## THUMPD1, THUMP domain containing 1, Sus scrofa [I3LLD6]

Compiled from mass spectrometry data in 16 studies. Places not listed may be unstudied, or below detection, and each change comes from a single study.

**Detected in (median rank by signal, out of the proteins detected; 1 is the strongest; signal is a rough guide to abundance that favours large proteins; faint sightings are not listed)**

* peripheral blood mononuclear cells [rank 380 of 2800 (1 study)]
* pancreas [rank 1300 of 6500 (2 studies, 920 to 1600)]
* pancreatic ductal organoids [rank 1600 of 8300 (1 study)]
* left atrium [rank 1600 of 5200 (1 study)]
* right atrium [rank 1700 of 5200 (1 study)]
* right ventricle [rank 1700 of 5000 (1 study)]
* lung [rank 1900 of 6100 (1 study)]
* left ventricle [rank 1800 of 5000 (1 study)]
* pituitary gland [rank 2100 of 6400 (1 study)]
* endometrium [rank 2000 of 5100 (1 study)]
* granulosa cells [rank 1800 of 3700 (2 studies)]
* IPEC-J2 cells [rank 1400 of 2000 (1 study)]
* liver [rank 2300 of 5600 (1 study)]
* lung [rank 2100 of 4600 (1 study)]
* IPEC-J2 cells (Sus scrofa with Salmonella enterica) [rank 1400 of 2100 (1 study)]
* heart left ventricle [rank 2100 of 3500 (1 study)]
* longissimus dorsi muscle [rank 2500 of 5100 (1 study)]
* anterior pituitary cells [rank 3000 of 6400 (1 study)]